## Proteins in conditioned medium of primary human dermal fibroblasts (rows 1–269 of 538)

Dermal fibroblasts were isolated from surgical waste skin of female donors and expanded in serum-containing medium. At near confluence they were washed and kept for 72 hours in serum-free, phenol red-free medium. The cleared medium was then concentrated on a 3 kDa cut-off filter, so it holds soluble secreted proteins together with any vesicles in it.

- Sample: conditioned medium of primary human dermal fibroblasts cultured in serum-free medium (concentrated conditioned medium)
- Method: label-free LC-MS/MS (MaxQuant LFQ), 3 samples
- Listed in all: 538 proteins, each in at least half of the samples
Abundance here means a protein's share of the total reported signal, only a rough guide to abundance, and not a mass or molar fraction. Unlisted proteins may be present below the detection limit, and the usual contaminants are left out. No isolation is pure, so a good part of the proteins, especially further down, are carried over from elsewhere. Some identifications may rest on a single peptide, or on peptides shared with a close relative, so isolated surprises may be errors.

1. COL1A2; 150000 ppm, known location: secreted and extracellular space
2. COL1A1; 82000 ppm, known location: secreted and extracellular space
3. DCN; 48000 ppm, known location: secreted and extracellular space
4. VIM; 45000 ppm, known location: cytoplasm and cytoskeleton
5. COL6A1; 37000 ppm, known location: secreted and extracellular space
6. LUM; 36000 ppm, known location: secreted and extracellular space
7. COL12A1; 22000 ppm, known location: secreted and extracellular space
8. COL3A1; 21000 ppm, known location: secreted and extracellular space
9. TIMP1; 19000 ppm, known location: secreted
10. SPARC; 19000 ppm, known location: secreted and extracellular space
11. MMP2; 17000 ppm, known location: secreted and extracellular space
12. COL6A3; 14000 ppm, known location: secreted and extracellular space
13. FSTL1; 14000 ppm, known location: secreted
14. TGFBI; 13000 ppm, known location: secreted and extracellular space
15. BGN; 12000 ppm, known location: secreted and extracellular space
16. COL6A2; 12000 ppm, known location: secreted and extracellular space
17. NUCB1; 11000 ppm, known location: Golgi and cytoplasm
18. SERPINF1; 10000 ppm, known location: secreted and melanosome
19. LAMC1; 9800 ppm, known location: secreted and extracellular space
20. CLU; 9600 ppm, known location: secreted and cytoplasm
21. B2M; 9500 ppm, known location: secreted and cell surface
22. LAMA4; 9300 ppm, known location: secreted and extracellular space
23. C1R; 9100 ppm, known location: secreted and cell surface
24. VCAN; 8600 ppm, known location: secreted and extracellular space
25. HSPG2; 8500 ppm, known location: secreted and extracellular space
26. FBLN1; 7900 ppm, known location: secreted and extracellular space
27. FBN1; 7900 ppm, known location: secreted and extracellular space
28. FN1; 7600 ppm
29. LMNA; 7200 ppm, known location: nucleus and nucleoplasm
30. C1S; 7100 ppm, known location: secreted and cell surface
31. ACTC1/ACTA1; 6700 ppm, known location: cytoplasm and cytoskeleton
32. LAMB2; 6400 ppm, known location: secreted and extracellular space
33. QSOX1; 6200 ppm, known location: Golgi and secreted
34. FLNA; 6200 ppm
35. TPM4; 6000 ppm, known location: cytoplasm and cytoskeleton
36. IGFBP3; 5800 ppm, known location: secreted and nucleus
37. COMP; 5800 ppm, known location: secreted and extracellular space
38. IGFBP7; 5700 ppm, known location: secreted
39. LAMB1; 5400 ppm, known location: secreted and extracellular space
40. COL5A2; 5200 ppm, known location: secreted and extracellular space
41. ECM1; 5000 ppm, known location: secreted and extracellular space
42. CTSB; 4900 ppm, known location: lysosome and melanosome
43. TNC; 4900 ppm, known location: secreted and extracellular space
44. SERPINE2; 4800 ppm, known location: secreted and extracellular space
45. ENPP2; 4600 ppm, known location: secreted
46. ACTN4; 4600 ppm, known location: nucleus and cytoplasm
47. THBS1; 4600 ppm, known location: secreted and cell surface
48. LGALS3BP; 4400 ppm, known location: secreted and extracellular space
49. IGFBP6; 4300 ppm, known location: secreted
50. ACTG1; 3600 ppm
51. LDHA; 3600 ppm, known location: cytoplasm
52. COL5A1; 3500 ppm, known location: secreted and extracellular space
53. GSN; 3500 ppm, known location: cytoplasm and cytoskeleton
54. PTX3; 3400 ppm, known location: secreted
55. ISLR; 3400 ppm, known location: secreted
56. SERPINE1; 3300 ppm, known location: secreted
57. LTBP2; 3300 ppm, known location: secreted and extracellular space
58. TIMP2; 3200 ppm, known location: secreted
59. LGALS1; 3100 ppm, known location: secreted and extracellular space
60. NID1; 2900 ppm, known location: secreted and extracellular space
61. CLEC3B; 2800 ppm, known location: secreted
62. ENO1; 2800 ppm, known location: cytoplasm and cell membrane
63. EFEMP1; 2500 ppm, known location: secreted and extracellular space
64. IGFBP4; 2400 ppm, known location: secreted
65. CLEC11A; 2400 ppm, known location: cytoplasm and secreted
66. CALU; 2400 ppm, known location: endoplasmic reticulum and Golgi
67. ACTN1; 2400 ppm, known location: cytoplasm and cytoskeleton
68. PI16; 2400 ppm, known location: secreted
69. YWHAZ; 2300 ppm, known location: cytoplasm and melanosome
70. PCOLCE; 2300 ppm, known location: secreted
71. PDIA3; 2200 ppm, known location: endoplasmic reticulum and melanosome
72. IGFBP5; 2200 ppm, known location: secreted and cytoplasm
73. PFN1; 2100 ppm, known location: cytoplasm and cytoskeleton
74. P4HB; 2100 ppm, known location: endoplasmic reticulum and melanosome
75. DPT; 2100 ppm, known location: secreted and extracellular space
76. MFGE8; 2100 ppm, known location: membrane and secreted
77. TPI1; 2000 ppm, known location: cytoplasm
78. CST3; 1900 ppm, known location: secreted
79. TAGLN; 1900 ppm, known location: cytoplasm
80. SERPINH1; 1900 ppm, known location: endoplasmic reticulum
81. LOX; 1900 ppm, known location: secreted and extracellular space
82. MSN; 1800 ppm, known location: cell membrane and cytoplasm
83. MYH9; 1800 ppm, known location: cytoplasm and cytoskeleton
84. OLFML3; 1800 ppm, known location: secreted
85. TMSB10; 1800 ppm, known location: cytoplasm and cytoskeleton
86. HTRA1; 1700 ppm, known location: cell membrane and secreted
87. AEBP1; 1700 ppm, known location: secreted and cytoplasm
88. CD109; 1700 ppm, known location: cell membrane
89. PLEC; 1700 ppm, known location: cytoplasm and cytoskeleton
90. SOD3; 1600 ppm, known location: secreted and extracellular space
91. CCDC80; 1600 ppm, known location: secreted and extracellular space
92. TMSB4X; 1600 ppm, known location: cytoplasm and cytoskeleton
93. MXRA5; 1600 ppm, known location: secreted
94. CALR; 1600 ppm, known location: endoplasmic reticulum and cytoplasm
95. ITGBL1; 1500 ppm, detected in 2 of 3, known location: secreted
96. HSPA5; 1500 ppm, known location: endoplasmic reticulum and melanosome
97. SDF4; 1500 ppm, known location: Golgi and cytoplasm
98. MMP1; 1300 ppm, known location: secreted and extracellular space
99. ALDOA; 1300 ppm, known location: cytoplasm and myofibril
100. EMILIN1; 1300 ppm, known location: secreted and extracellular space
101. HSP90B1; 1300 ppm, known location: endoplasmic reticulum and sarcoplasmic reticulum lumen
102. RCN1; 1300 ppm, known location: endoplasmic reticulum
103. LTBP1; 1300 ppm, known location: secreted and extracellular space
104. TPM2; 1200 ppm, known location: cytoplasm and cytoskeleton
105. MFAP4; 1200 ppm, known location: secreted and extracellular space
106. LRP1; 1200 ppm, known location: cell membrane and membrane
107. YWHAE; 1200 ppm, known location: nucleus and cytoplasm
108. CALM3/CALM2/CALM1; 1100 ppm, known location: cytoplasm and cytoskeleton
109. COL4A2; 1100 ppm, known location: secreted and extracellular space
110. VASN; 1100 ppm, known location: membrane and secreted
111. VCL; 1100 ppm, known location: cell membrane and cell junction
112. PKM; 1100 ppm, known location: cytoplasm and nucleus
113. H4C1; 1100 ppm, known location: nucleus and chromosome
114. CLSTN1; 1100 ppm, known location: postsynaptic cell membrane and endoplasmic reticulum
115. FBLN2; 1000 ppm, known location: secreted and extracellular space
116. COL15A1; 1000 ppm, known location: secreted and extracellular space
117. SSC5D; 1000 ppm, known location: secreted and cytoplasm
118. ADM; 1000 ppm, known location: secreted
119. SVEP1; 1000 ppm, known location: secreted and nucleus
120. PXDN; 980 ppm, known location: secreted and extracellular space
121. HSPA8; 970 ppm, known location: cytoplasm and melanosome
122. CALD1; 960 ppm, known location: cytoplasm and cytoskeleton
123. ANXA2/ANXA2P2; 940 ppm, known location: secreted and extracellular space
124. MYL6; 930 ppm
125. SH3BGRL3; 900 ppm, known location: cytoplasm and cytosol
126. MASP1; 900 ppm, known location: secreted
127. CFL1; 890 ppm, known location: nucleus and cytoplasm
128. H3C15; 880 ppm, known location: nucleus and chromosome
129. THBS2; 870 ppm
130. LAMA2; 840 ppm, known location: secreted and extracellular space
131. PLOD1; 810 ppm, known location: rough endoplasmic reticulum membrane
132. TLN1; 760 ppm, known location: cell projection and ruffle membrane
133. PPIA; 740 ppm, known location: cytoplasm and secreted
134. GAS6; 720 ppm, known location: secreted
135. DKK3; 710 ppm, known location: secreted
136. FLNC; 700 ppm, known location: cytoplasm and membrane
137. TKT; 700 ppm
138. PRDX1; 690 ppm, known location: cytoplasm and melanosome
139. PGAM1/PGAM4; 690 ppm
140. COL14A1; 670 ppm, known location: secreted and extracellular space
141. YWHAG; 660 ppm, known location: cytoplasm and cytosol
142. HSP90AA1; 650 ppm, known location: nucleus and cytoplasm
143. ANPEP; 650 ppm, known location: cell membrane
144. CD44; 640 ppm, known location: cell membrane and cell projection
145. FMOD; 640 ppm, known location: secreted and extracellular space
146. CD248; 620 ppm, known location: membrane
147. LDHB; 610 ppm, known location: cytoplasm and mitochondrion
148. ACAN; 600 ppm, known location: secreted and extracellular space
149. SPOCK1; 600 ppm, known location: secreted and extracellular space
150. HSPB1; 600 ppm, known location: cytoplasm and nucleus
151. TNXB; 600 ppm, known location: secreted and extracellular space
152. A1BG; 580 ppm
153. APP; 580 ppm, known location: cell membrane and membrane
154. GDI2; 570 ppm, known location: cytoplasm and membrane
155. CTSZ; 570 ppm, known location: lysosome
156. C3; 540 ppm, known location: secreted and cell surface
157. GPI; 530 ppm, known location: cytoplasm and secreted
158. ARHGDIA; 530 ppm, known location: cytoplasm
159. PEBP1; 520 ppm, known location: cytoplasm
160. NUCB2; 520 ppm, known location: Golgi and membrane
161. APOD; 520 ppm, known location: secreted
162. TAGLN2; 510 ppm
163. NID2; 510 ppm, known location: secreted and extracellular space
164. CDH11; 510 ppm, known location: cell membrane
165. AHNAK; 500 ppm, known location: nucleus
166. PLOD3; 500 ppm, known location: rough endoplasmic reticulum and endoplasmic reticulum
167. RCN3; 490 ppm, known location: endoplasmic reticulum
168. CSF1; 460 ppm, known location: cell membrane and secreted
169. INHBA; 430 ppm, known location: secreted
170. EFEMP2; 430 ppm, known location: secreted and extracellular space
171. PLS3; 430 ppm, known location: cytoplasm
172. DPYSL2; 420 ppm, known location: cytoplasm and cytosol
173. PPIB; 420 ppm, known location: virion and endoplasmic reticulum
174. SOD1; 410 ppm, known location: cytoplasm and nucleus
175. PSAP; 410 ppm, known location: lysosome and secreted
176. HNRNPA2B1; 400 ppm, known location: nucleus and nucleoplasm
177. DBI; 390 ppm, known location: endoplasmic reticulum and Golgi
178. YWHAB; 390 ppm, known location: cytoplasm and melanosome
179. SEMA7A; 380 ppm, known location: cell membrane
180. CPE; 380 ppm, known location: cytoplasmic vesicle and secretory vesicle
181. GSTP1; 380 ppm, known location: cytoplasm and mitochondrion
182. PRKCSH; 370 ppm, known location: endoplasmic reticulum
183. TXNDC5; 370 ppm, known location: endoplasmic reticulum
184. PLTP; 370 ppm, known location: secreted and nucleus
185. CTSL; 370 ppm, known location: lysosome and apical cell membrane
186. DAG1; 370 ppm, known location: secreted and extracellular space
187. RNASE4; 360 ppm, known location: secreted
188. HEXA; 360 ppm, known location: lysosome
189. H2BC14; 360 ppm, known location: nucleus and chromosome
190. PAM; 360 ppm, known location: cytoplasmic vesicle and secretory vesicle membrane
191. MFAP5; 350 ppm
192. MMP3; 330 ppm, detected in 2 of 3, known location: secreted and extracellular space
193. PROS1; 330 ppm, known location: secreted
194. YWHAQ; 330 ppm, known location: cytoplasm
195. HSP90AB1; 330 ppm, known location: cytoplasm and melanosome
196. NRP1; 320 ppm, known location: secreted and mitochondrion
197. FLNB; 320 ppm, known location: cytoplasm and cell cortex
198. LOXL2; 320 ppm, known location: secreted and extracellular space
199. SPTBN1; 320 ppm, known location: cytoplasm and cytoskeleton
200. CDH2; 310 ppm, known location: cell membrane and sarcolemma
201. ADAMTSL1; 310 ppm, known location: secreted and extracellular space
202. MYDGF; 300 ppm, known location: secreted and endoplasmic reticulum
203. TXN; 290 ppm, detected in 2 of 3, known location: nucleus and cytoplasm
204. VCP; 290 ppm, known location: cytoplasm and cytosol
205. THBS3; 290 ppm
206. TPP1; 290 ppm, known location: lysosome and melanosome
207. QPCT; 290 ppm, known location: secreted
208. CFH; 290 ppm, known location: secreted
209. EEF2; 280 ppm, known location: cytoplasm and nucleus
210. STC2; 280 ppm, detected in 2 of 3, known location: secreted
211. GPC1; 280 ppm, known location: cell membrane and endosome
212. SPON2; 270 ppm, known location: secreted and extracellular space
213. COLEC12; 270 ppm, known location: membrane
214. STMN1; 270 ppm, known location: cytoplasm and cytoskeleton
215. RPS27A; 270 ppm, known location: cytoplasm and nucleus
216. TXNRD1; 270 ppm, known location: cytoplasm and nucleus
217. NME2; 260 ppm, known location: cytoplasm and cell projection
218. S100A4; 250 ppm, detected in 2 of 3, known location: secreted and nucleus
219. HEXB; 250 ppm, known location: lysosome and cytoplasmic vesicle
220. MAP4; 250 ppm, known location: cytoplasm and cytoskeleton
221. FBLN5; 250 ppm, known location: secreted and extracellular space
222. PRDX6; 250 ppm, known location: cytoplasm and lysosome
223. GRN; 250 ppm, known location: secreted and lysosome
224. ABI3BP; 250 ppm, known location: secreted
225. EEF1A1P5/EEF1A1; 240 ppm, known location: cytoplasm
226. GNPTG; 240 ppm, known location: secreted and Golgi
227. SET/SETSIP; 240 ppm, known location: cytoplasm and cytosol
228. CFD; 230 ppm, known location: secreted
229. UCHL1; 230 ppm, known location: cytoplasm and endoplasmic reticulum
230. ADAM9; 230 ppm, known location: cell membrane and secreted
231. CSPG4; 230 ppm, detected in 2 of 3, known location: cell membrane and apical cell membrane
232. SPTAN1; 230 ppm, known location: cytoplasm and cytoskeleton
233. FBN2; 220 ppm, known location: secreted and extracellular space
234. MFAP2; 220 ppm, detected in 2 of 3, known location: secreted and extracellular space
235. APLP2; 220 ppm, known location: cell membrane and nucleus
236. SRPX; 210 ppm, known location: cell surface
237. NCL; 210 ppm, known location: nucleus and nucleolus
238. BTD; 210 ppm, known location: secreted and extracellular space
239. VAT1; 210 ppm, known location: cytoplasm and mitochondrion
240. S100A11; 200 ppm, known location: cytoplasm and nucleus
241. MAN2A1; 200 ppm, known location: Golgi
242. GALNT5; 200 ppm, known location: Golgi
243. PDIA4; 200 ppm, known location: endoplasmic reticulum and melanosome
244. S100A6; 200 ppm, known location: nucleus and cytoplasm
245. FNDC1; 200 ppm, detected in 2 of 3, known location: secreted
246. MYL12A/MYL12B; 190 ppm
247. AXL; 190 ppm, known location: cell membrane
248. CD59; 190 ppm, detected in 2 of 3, known location: cell membrane and secreted
249. METRNL; 190 ppm, known location: secreted
250. THY1; 190 ppm, detected in 2 of 3, known location: cell membrane
251. PDIA6; 190 ppm, known location: endoplasmic reticulum and cell membrane
252. MDH1; 190 ppm, known location: cytoplasm and cytosol
253. NPM1; 190 ppm, known location: nucleus and nucleolus
254. PSG4; 190 ppm, detected in 2 of 3, known location: secreted
255. CTSK; 190 ppm, detected in 2 of 3, known location: lysosome and secreted
256. PTGDS; 180 ppm, detected in 2 of 3, known location: rough endoplasmic reticulum and nucleus
257. H2AC20/H2AC18; 180 ppm, known location: nucleus and chromosome
258. FKBP1A; 180 ppm, detected in 2 of 3, known location: cytoplasm and cytosol
259. ACTR3; 170 ppm, detected in 2 of 3, known location: cytoplasm and cytoskeleton
260. BASP1; 170 ppm, known location: cell membrane and cell projection
261. HNRNPA1/HNRNPA1L2; 170 ppm, known location: nucleus and cytoplasm
262. PDGFD; 160 ppm, known location: secreted
263. TUBA1A/TUBA3D/TUBA3C; 160 ppm, detected in 2 of 3, known location: cytoplasm and cytoskeleton
264. MARCKS; 160 ppm, known location: cell membrane and cytoplasm
265. NAGLU; 160 ppm, known location: lysosome
266. EXT1; 160 ppm, known location: Golgi and endoplasmic reticulum
267. RPL10A; 160 ppm, known location: cytoplasm
268. GALNT2; 150 ppm, known location: Golgi and secreted
269. PSAT1; 150 ppm

Collagens I, III, V, VI and XII, small proteoglycans such as decorin, lumican and biglycan, and basement-membrane laminins make up the upper ranks, as expected for skin fibroblasts. TIMP1 and MMP2 are also near the top, reflecting matrix remodelling activity. Cytoskeletal proteins such as vimentin and filamin-A probably come from cell debris or shed vesicles.